# Pregnanediol glucuronide

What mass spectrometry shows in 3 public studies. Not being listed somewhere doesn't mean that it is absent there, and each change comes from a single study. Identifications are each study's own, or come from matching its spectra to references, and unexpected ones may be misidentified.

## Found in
blood serum (Homo sapiens); 2 studies
blood (Homo sapiens); 1 study
blood plasma (Homo sapiens); 1 study